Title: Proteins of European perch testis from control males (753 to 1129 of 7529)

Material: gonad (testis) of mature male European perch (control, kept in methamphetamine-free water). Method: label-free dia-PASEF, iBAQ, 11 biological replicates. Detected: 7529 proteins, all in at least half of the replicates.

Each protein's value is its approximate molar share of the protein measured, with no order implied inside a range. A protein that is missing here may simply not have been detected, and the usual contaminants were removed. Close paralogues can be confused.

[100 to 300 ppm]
glutaminase (A0A484BZL7); 26S proteasome regulatory subunit 8 (A0A484C2V0); Enoyl reductase (ER) domain-containing protein (A0A484C2Y0); Decorin (A0A484C4U4); small monomeric GTPase (A0A484C603); Propionyl-CoA carboxylase alpha chain, mitochondrial (A0A484CAE2); Prostaglandin reductase 2 (A0A484CAM5); Cyclic nucleotide-binding domain-containing protein (A0A484CI97); Apolipoprotein M (A0A484CJ75); Protein FAM92A1 (A0A484CKC3); RNA helicase (A0A484CKP0); NADH dehydrogenase [ubiquinone] flavoprotein 1, mitochondrial (A0A484CKP5); Chromo domain-containing protein (A0A484CKX5); Small ribosomal subunit protein uS19 (A0A484CQ45); ATP-dependent Clp protease proteolytic subunit (A0A484CQK2); Aspartyl beta-hydroxylase/Triadin domain-containing protein (A0A484CQN9); Actin-related protein 2/3 complex subunit 5 (A0A484CRD0); NADH dehydrogenase [ubiquinone] 1 beta subcomplex subunit 3 (A0A484CRX2); Spermatogenesis-associated protein 22 (A0A484CS14); LIM domain-containing protein (A0A484CVS7); small monomeric GTPase (A0A484CVV7); Dihydropteridine reductase (A0A484CX06); RRM domain-containing protein (A0A484CXU4); Dynein axonemal intermediate chain 4 (A0A484D3J0); CCHC-type zinc finger nucleic acid binding protein (A0A484D4P0); Tubulin alpha chain (A0A484D690); MARVEL domain-containing protein (A0A484D7F5); Protein kinase domain-containing protein (A0A484D9G0); Electron transfer flavoprotein subunit beta (A0A484DAB1); K Homology domain-containing protein (A0A484DEK1).
Ubiquinol-cytochrome c reductase core protein 1 (A0A484DH85); WH1 domain-containing protein (A0A484DHY2); Bis(5'-nucleosyl)-tetraphosphatase [asymmetrical] (A0A484DIX6); DNA-(apurinic or apyrimidinic site) lyase (A0A484DLN8); BBSome-interacting protein 1 (A0A484DLX6); Cytochrome b-c1 complex subunit Rieske, mitochondrial (A0A484DMU3); NADH-ubiquinone oxidoreductase 75 kDa subunit, mitochondrial (A0A6A5DM45); Glia maturation factor (A0A6A5DQM9); ubiquitinyl hydrolase 1 (A0A6A5DQR0); Sidoreflexin (A0A6A5DRX4); DH domain-containing protein (A0A6A5DSI9); RRM domain-containing protein (A0A6A5DT33); Nucleoporin Nup133/Nup155-like N-terminal domain-containing protein (A0A6A5DTT8); DDHD domain-containing protein (A0A6A5DUJ3); CSD domain-containing protein (A0A6A5DX29); AAA+ ATPase domain-containing protein (A0A6A5DYU9); Septin-7 (A0A6A5DYX9); Cytochrome P450 20A1 (A0A6A5DZJ9); Uncharacterized protein (A0A6A5E049); Protein FAM3C (A0A6A5E091); Band 7 domain-containing protein (A0A6A5E144); Translation elongation factor IF5A C-terminal domain-containing protein (A0A6A5E2L1); Malic enzyme (A0A6A5E2Y1); Amine oxidase (A0A6A5E3K9); Uroporphyrinogen decarboxylase (A0A6A5E3Q5); Proteasome activator complex subunit 1 (A0A6A5E402); Retinol dehydrogenase 12, like (A0A6A5E4S5); Calponin-homology (CH) domain-containing protein (A0A6A5E5B9); 3-hydroxyanthranilate 34-dioxygenase (A0A6A5E611); Ribose-phosphate pyrophosphokinase 1 (A0A6A5E6B6).
cAMP-dependent protein kinase type I-alpha regulatory subunit (A0A6A5E741); Guanine nucleotide-binding protein subunit gamma (A0A6A5E796); NADPH:adrenodoxin oxidoreductase, mitochondrial (A0A6A5E7K1); Phosphotyrosine protein phosphatase I domain-containing protein (A0A6A5E7K9); GTP:AMP phosphotransferase AK3, mitochondrial (A0A6A5E8U1); L-fucose mutarotase (A0A6A5E9S2); Uncharacterized protein (A0A6A5EB18); Glycine cleavage system H protein (A0A6A5EBW8); peptidylprolyl isomerase (A0A6A5EC38); Endoplasmin (A0A6A5ECA4); Centrosomal protein CCDC61 (A0A6A5ED17); Proteasome subunit alpha type (A0A6A5EDE3); Receptor expression-enhancing protein (A0A6A5EDL4); Dynein regulatory complex protein 9 (A0A6A5EDS4); Doublecortin domain-containing protein (A0A6A5EFM5); Protein FAM136A (A0A6A5EGQ1); Acetyltransferase component of pyruvate dehydrogenase complex (A0A6A5EI67); Ornithine aminotransferase (A0A6A5EII5); Hyaluronan-binding protein 2 (A0A6A5EIX5); Ig-like domain-containing protein (A0A6A5EJ00); Aconitate hydratase, mitochondrial (A0A6A5EJM0); Methylmalonyl-CoA mutase, mitochondrial (A0A6A5EK60); Beta-glucuronidase (A0A6A5EKI7); Clathrin heavy chain (A0A6A5EKL5); Prefoldin subunit 4 (A0A6A5EL56); peptidylprolyl isomerase (A0A6A5ELC1); UV excision repair protein RAD23 (A0A6A5ELW3); UBC core domain-containing protein (A0A6A5EML1); Nidogen-1 (A0A6A5EPH2); Glycosyl hydrolase family 13 catalytic domain-containing protein (A0A6A5EQ65).
Succinate dehydrogenase [ubiquinone] iron-sulfur subunit, mitochondrial (A0A6A5ER00); Cytochrome c oxidase subunit 6C (A0A6A5ESC8); Bleomycin hydrolase (A0A6A5EX61); Ig-like domain-containing protein (A0A6A5EXU0); Small monomeric GTPase (A0A6A5EYY3); Large ribosomal subunit protein uL6 (A0A6A5F165); Small ribosomal subunit protein RACK1 (A0A6A5F1I0); Fibrinogen C-terminal domain-containing protein (A0A6A5F1M3); WD repeat-containing protein 63 (A0A6A5F1V1); thiopurine S-methyltransferase (A0A6A5F3F3); Phosphotriesterase-related protein (A0A6A5F465); Outer dense fiber protein 2 (A0A6A5F4F3); BCL2-associated athanogene 6 (A0A6A5F4T2); 40S ribosomal protein S8 (A0A6A5F4W2); K Homology domain-containing protein (A0A6A5F4W8); Translocation protein SEC62 (A0A6A5F535); Uncharacterized protein (A0A6A5F5A3); Domain of unknown function with conserved HDNR motif domain-containing protein (A0A6A5F5D4); Testin (A0A6A5F5T1); Phosphodiesterase (A0A6A5F626); Calponin-homology (CH) domain-containing protein (A0A6A5F728); SGTA homodimerisation domain-containing protein (A0A6A5F7S1); UBC core domain-containing protein (A0A6A5F7Z2); Pyruvate kinase (A0A6A5F8Q2); cathepsin X (A0A6A5F8V7); NADH dehydrogenase [ubiquinone] 1 beta subcomplex subunit 5, mitochondrial (A0A6A5F955); Retinal rod rhodopsin-sensitive cGMP 3',5'-cyclic phosphodiesterase subunit delta (A0A6A5F9K4); Ras-related protein Rab-11A (A0A6A5FAC0); 2-oxoadipate dehydrogenase complex component E1 (A0A6A5FBS8); Transcriptional activator protein Pur-beta (A0A6A5FD31).
Acylamino-acid-releasing enzyme (A0A6A5FD45); Cytochrome c domain-containing protein (A0A6A5FDB9); Apolipoprotein Eb (A0A6A5FEP8); DUF4455 domain-containing protein (A0A6A5FFL1); Cytochrome c oxidase subunit (A0A6A5FFR9); Rab GDP dissociation inhibitor (A0A6A5FG98); Centrosomal protein POC5 (A0A6A5FGF3); Rae1 protein homolog (A0A6A5FH33); Patatin-like phospholipase domain containing 6 (A0A6A5FH70); H15 domain-containing protein (A0A6A5FJZ5); RanBP2-type domain-containing protein (A0A6A5FK14); 26S proteasome non-ATPase regulatory subunit 8 (A0A6A5FL63); Guanine nucleotide-binding protein G(I)/G(S)/G(T) subunit beta-1 (A0A6A5FLJ0); NADH dehydrogenase [ubiquinone] iron-sulfur protein 3, mitochondrial (A0A6A5FNN6); Dehydrogenase/reductase SDR family member 6 (A0A6A5FQT0); 3-hydroxyacyl-CoA dehydrogenase (A0A6A5FRR3); Fibrinogen C-terminal domain-containing protein (A0A6A5FS13); AAA+ ATPase domain-containing protein (A0A6A5FSM2); NAD(P)H-hydrate epimerase (APOA1BP); Uncharacterized protein (EPR50_G00006750); Palmitoyl-protein thioesterase 2 (EPR50_G00060840); Leucine rich repeat containing 23 (EPR50_G00075810); Glucose-6-phosphate isomerase (EPR50_G00093230); PurE domain-containing protein (EPR50_G00094740); Death-associated protein-like 1-A (EPR50_G00118720); carbamoyl-phosphate synthase (ammonia) (EPR50_G00119460); Cilia- and flagella-associated protein HOATZ (EPR50_G00162160); Tubulin alpha chain (EPR50_G00174730); Cytochrome P450 2K1-like (EPR50_G00191570); FH2 domain-containing protein (EPR50_G00194080).
Dynein regulatory complex subunit 7 (EPR50_G00222350); Tubulin alpha chain (EPR50_G00235980); DUF4200 domain-containing protein (PFLUV_G00002910); Coiled-coil domain-containing protein 40 (PFLUV_G00012870); Cystatin LXN-type domain-containing protein (PFLUV_G00023000); Dynein regulatory complex subunit 4 (PFLUV_G00032950); 3-hydroxyacyl-CoA dehydrogenase type-2 (PFLUV_G00053220); UPAR/Ly6 domain-containing protein (PFLUV_G00072580); Annexin (PFLUV_G00097830); Hydrocephalus-inducing protein homolog (PFLUV_G00102900); Cystatin fetuin-B-type domain-containing protein (PFLUV_G00106770); Cystatin kininogen-type domain-containing protein (PFLUV_G00107160); 14 kDa phosphohistidine phosphatase (PFLUV_G00111280); alcohol dehydrogenase (NADP(+)) (PFLUV_G00113480); MICOS complex subunit MIC60 (PFLUV_G00119940); Uncharacterized protein (PFLUV_G00124070); Laminin subunit gamma-1 (PFLUV_G00128430); Biliverdin reductase A (PFLUV_G00129790); MSP domain-containing protein (PFLUV_G00142880); Ig-like domain-containing protein (PFLUV_G00150720); Spermatogenesis-associated protein 6 N-terminal domain-containing protein (PFLUV_G00162130); Acyl-coenzyme A oxidase (PFLUV_G00162840); Complement factor I (PFLUV_G00171810); NADH dehydrogenase [ubiquinone] 1 beta subcomplex subunit 10 (PFLUV_G00176120); Uncharacterized protein (PFLUV_G00197730); Heat shock protein HSP 90-alpha (PFLUV_G00211570); Collagen alpha-1(XII) chain-like (PFLUV_G00217300); creatine kinase (PFLUV_G00218300); carbonyl reductase (NADPH) (PFLUV_G00220000); Domain of unknown function with conserved HDNR motif domain-containing protein (PFLUV_G00222070).
Peroxiredoxin-like 2A (PFLUV_G00223040); Peptidase S53 domain-containing protein (PFLUV_G00233310); Protein dpy-30 homolog (PFLUV_G00240730); UPAR/Ly6 domain-containing protein (PFLUV_G00242950); Coiled-coil domain-containing protein 189 (PFLUV_G00244970); Leucine-rich repeat-containing protein 34 (PFLUV_G00258920); Dynein axonemal intermediate chain 7 (PFLUV_G00266070); Calponin-homology (CH) domain-containing protein (PFLUV_G00274130).

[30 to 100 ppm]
Adenosylhomocysteinase (A0A484BZU7); Uncharacterized protein (A0A484C4A5); Leukotriene A(4) hydrolase (A0A484C4C5); Ras suppressor protein 1 (A0A484C4V2); 40S ribosomal protein S24 (A0A484CBL9); Nucleoporin Nup54 alpha-helical domain-containing protein (A0A484CDN1); Pyruvate carboxylase (A0A484CDN6); Hydroxysteroid dehydrogenase-like protein 2 (A0A484CEV5); Adipocyte plasma membrane-associated protein (A0A484CI92); Thioesterase domain-containing protein (A0A484CKJ7); t-SNARE coiled-coil homology domain-containing protein (A0A484CKU6).
Amidohydrolase-related domain-containing protein (A0A484CMU1); Integrin beta (A0A484CPS4); Prohibitin (A0A484CUK1); RRM domain-containing protein (A0A484CWQ3); Cytochrome b-c1 complex subunit 8 (A0A484CXK0); Clathrin light chain (A0A484CXY3); MICOS complex subunit MIC13 (A0A484CZF5); vesicle-fusing ATPase (A0A484D308); Polyadenylate-binding protein (A0A484D9V9); Plectin/eS10 N-terminal domain-containing protein (A0A484DDQ5); WH2 domain-containing protein (A0A484DET6).
PX domain-containing protein (A0A484DF81); thioredoxin-disulfide reductase (A0A484DG85); Dehydrogenase/reductase SDR family member 11 (A0A484DGL6); Dolichyl-diphosphooligosaccharide--protein glycosyltransferase subunit 2 (A0A484DGU8); VIT domain-containing protein (A0A484DI43); SAP domain-containing protein (A0A484DKU2); UDP-glucose 6-dehydrogenase (A0A484DL08); RRM domain-containing protein (A0A484DL12); AP-2 complex subunit alpha (A0A484DPQ0); 40S ribosomal protein S16 (A0A6A5DML2); Leucine-rich repeat-containing protein 45 (A0A6A5DQG9).
PH domain-containing protein (A0A6A5DQU1); Acylphosphatase (A0A6A5DR27); BAG domain-containing protein (A0A6A5DRR4); Ras-related protein Rab-18 (A0A6A5DV58); PDZ and LIM domain protein 4 (A0A6A5DVB8); TIP41-like protein (A0A6A5DVL0); Adenylosuccinate synthetase (A0A6A5DW61); Thymosin beta (A0A6A5DWS0); Peptidase M16 N-terminal domain-containing protein (A0A6A5DWZ1); Casein kinase substrate phosphoprotein PP28 domain-containing protein (A0A6A5DX22); Dynein attachment factor N-terminal domain-containing protein (A0A6A5DYH3).
Lysosomal acid phosphatase (A0A6A5DYS3); C2HC/C3H-type domain-containing protein (A0A6A5DYV1); Ribokinase (A0A6A5DYV9); 2-iminobutanoate/2-iminopropanoate deaminase (A0A6A5E022); Rhodanese domain-containing protein (A0A6A5E1W8); Cholesterol 24-hydroxylase (A0A6A5E229); Septin (A0A6A5E2E0); Peroxiredoxin-6 (A0A6A5E407); Asparagine--tRNA ligase, cytoplasmic (A0A6A5E450); H(+)-transporting two-sector ATPase (A0A6A5E4D0); Guanylate kinase/L-type calcium channel beta subunit domain-containing protein (A0A6A5E4H7).
Actin-related protein 2/3 complex subunit 3 (A0A6A5E4N3); Cilia- and flagella-associated protein 43 (A0A6A5E4U4); 1-acyl-sn-glycerol-3-phosphate acyltransferase (A0A6A5E5D9); Leucine-rich repeat-containing protein 51 (A0A6A5E5M0); Trifunctional purine biosynthetic protein adenosine-3 (A0A6A5E6C8); Enoyl reductase (ER) domain-containing protein (A0A6A5E7U9); K Homology domain-containing protein (A0A6A5E8E1); Oxysterol-binding protein (A0A6A5E9Q5); Lipocalin/cytosolic fatty-acid binding domain-containing protein (A0A6A5EA89); Sorbin and SH3 domain-containing protein 1 (A0A6A5EAD6); Core histone macro-H2A (A0A6A5EB89).
PX domain-containing protein (A0A6A5EBM1); ORM1-like protein (A0A6A5EC40); Protein C10 (A0A6A5ED57); Ferrochelatase (A0A6A5EDV0); creatine kinase (A0A6A5EFU4); Serpin B6 (A0A6A5EFY4); BZIP domain-containing protein (A0A6A5EG23); Acireductone dioxygenase (A0A6A5EGR0); PWWP domain-containing protein (A0A6A5EH06); Leucine-rich repeat-containing protein 71 (A0A6A5EH42); Metaxin 2 (A0A6A5EHF4).
Septin (A0A6A5EHJ1); Ependymin-like 1 (A0A6A5EHU2); methylcrotonoyl-CoA carboxylase (A0A6A5EJF3); Ubiquilin 4 (A0A6A5EKV0); NPC intracellular cholesterol transporter 2 (A0A6A5ELQ4); Translocon-associated protein subunit delta (A0A6A5EMH1); Inosine-5'-monophosphate dehydrogenase (A0A6A5EN22); UDP-glucuronosyltransferase (A0A6A5EN52); DJ-1/PfpI domain-containing protein (A0A6A5EP55); Solute carrier family 25 member 53 (A0A6A5ER33); Uncharacterized protein (A0A6A5ER58).
V-type proton ATPase subunit G (A0A6A5ERJ0); MPN domain-containing protein (A0A6A5ETP3); Acid phosphatase (A0A6A5ETU0); Ribosomal protein L7/L12 C-terminal domain-containing protein (A0A6A5EUC3); Eukaryotic translation initiation factor 3 subunit G (A0A6A5EUH4); Enolase-phosphatase E1 (A0A6A5EUI8); Annexin (A0A6A5EUQ6); Large ribosomal subunit protein eL33 (A0A6A5EV14); Nuclear pore complex protein Nup98-Nup96 (A0A6A5EV59); 14-3-3 protein epsilon (A0A6A5EVH2); 26S proteasome non-ATPase regulatory subunit 2 (A0A6A5EVK3).
Golgi SNAP receptor complex member 2 (A0A6A5EVM6); Trichohyalin-plectin-homology domain-containing protein (A0A6A5EVQ5); Ras-related protein Rab-2A (A0A6A5EVW4); Large ribosomal subunit protein uL3 (A0A6A5EW16); small monomeric GTPase (A0A6A5EWP9); B9 domain-containing protein 1 (A0A6A5EXT9); Uncharacterized protein (A0A6A5EXX0); Alpha-carbonic anhydrase domain-containing protein (A0A6A5EY47); Calcium-transporting ATPase (A0A6A5F011); Alpha-1,4 glucan phosphorylase (A0A6A5F0C9); Tubulin alpha chain (A0A6A5F1H7).
Transmembrane protein 33 (A0A6A5F2K8); NADH dehydrogenase [ubiquinone] 1 alpha subcomplex subunit 7 (A0A6A5F3Q2); Xaa-Pro aminopeptidase 2 (A0A6A5F3V9); Glyceraldehyde-3-phosphate dehydrogenase (A0A6A5F471); J domain-containing protein (A0A6A5F4T4); Nucleoporin NSP1-like C-terminal domain-containing protein (A0A6A5F508); Uncharacterized protein (A0A6A5F611); Thioredoxin domain-containing protein (A0A6A5F7E2); IF rod domain-containing protein (A0A6A5F7E6); GB1/RHD3-type G domain-containing protein (A0A6A5F7J9); Vinexin-like (A0A6A5F7Z0).
Proteasome subunit alpha type (A0A6A5F8F6); Methyltransferase type 11 domain-containing protein (A0A6A5F8Z0); 26S proteasome non-ATPase regulatory subunit 1 (A0A6A5F925); Peptidyl-prolyl cis-trans isomerase (A0A6A5F9A8); Ras-related protein Rab-14 (A0A6A5FA37); Alpha-aminoadipic semialdehyde synthase, mitochondrial (A0A6A5FA99); Serine/threonine-protein phosphatase (A0A6A5FBI1); alkaline phosphatase (A0A6A5FBU1); Tubulin alpha chain (A0A6A5FC89); Uncharacterized protein (A0A6A5FCK8); D-lactate dehydrogenase (cytochrome) (A0A6A5FCP1).
Uncharacterized protein (A0A6A5FCV5); aspartate transaminase (A0A6A5FF98); SAM domain-containing protein (A0A6A5FFK6); Musculoskeletal embryonic nuclear protein 1 (A0A6A5FFM7); Uncharacterized protein (A0A6A5FHR8); Calpain-2 catalytic subunit (A0A6A5FII7); Signal peptidase complex catalytic subunit SEC11 (A0A6A5FIR8); LRRNT domain-containing protein (A0A6A5FJJ3); Trichoplein keratin filament-binding protein (A0A6A5FJZ1); BTB domain-containing protein (A0A6A5FK51); TAR DNA-binding protein 43 (A0A6A5FM52).
Ragulator complex protein LAMTOR1 (A0A6A5FNP8); 26S proteasome non-ATPase regulatory subunit 6 (A0A6A5FNQ7); GMP synthase (glutamine-hydrolyzing) (A0A6A5FPF7); CAP-Gly domain-containing protein (A0A6A5FR97); HMG box domain-containing protein (A0A6A5FRB6); Phosphomannomutase (A0A6A5FSP5); Eukaryotic translation initiation factor 3 subunit D (EIF3D); Ras-related C3 botulinum toxin substrate 2 (EPR50_G00011940); Mycbp-associated protein (EPR50_G00014280); Guanine nucleotide-binding protein G(O) subunit alpha (EPR50_G00083890); Plastin-2 (EPR50_G00113460).
Gamma-interferon-inducible lysosomal thiol reductase (EPR50_G00125180); BRO1 domain-containing protein (EPR50_G00149450); GTPase KRas (EPR50_G00156050); Glutamate dehydrogenase 1, mitochondrial (EPR50_G00182620); UPAR/Ly6 domain-containing protein (EPR50_G00213510); Glutamyl-tRNA(Gln) amidotransferase subunit C, mitochondrial (GATC); Glutathione S-transferase C-terminal domain-containing protein (PFLUV_G00010350); Proteasome subunit beta (PFLUV_G00012520); Uncharacterized protein (PFLUV_G00017380); DUS-like FMN-binding domain-containing protein (PFLUV_G00021640); Lymphocyte antigen 75 (PFLUV_G00030620).
IST1 homolog (PFLUV_G00031480); VWFA domain-containing protein (PFLUV_G00044780); Mimecan (PFLUV_G00048930); Uncharacterized protein (PFLUV_G00068770); Serpin domain-containing protein (PFLUV_G00077140); PPM-type phosphatase domain-containing protein (PFLUV_G00084640); VWFA domain-containing protein (PFLUV_G00091120); Sushi domain-containing protein (PFLUV_G00106940); Tensin-1 (PFLUV_G00142050); C-type lectin domain-containing protein (PFLUV_G00150790); Dehydrogenase/reductase SDR family member 7B (PFLUV_G00174990).
Dynein regulatory complex subunit 3 (PFLUV_G00176070); Ig-like domain-containing protein (PFLUV_G00192040); Non-canonical purine NTP phosphatase/PRRC1 domain-containing protein (PFLUV_G00197340); SCP2 domain-containing protein (PFLUV_G00206570); Dihydrolipoyllysine-residue succinyltransferase component of 2-oxoglutarate dehydrogenase complex, mitochondrial (PFLUV_G00234290); Uncharacterized protein (PFLUV_G00235840); Manganese-dependent ADP-ribose/CDP-alcohol diphosphatase (PFLUV_G00248240); ACB domain-containing protein (PFLUV_G00259710); Protein phosphatase 1 regulatory subunit (PFLUV_G00262990); Abnormal spindle-like microcephaly-associated protein ASH domain-containing protein (PFLUV_G00271360); Sodium/potassium-transporting ATPase subunit alpha (PFLUV_G00273980).
Mitochondrial 2-oxoglutarate/malate carrier protein (Slc25a11); Serotransferrin (tf).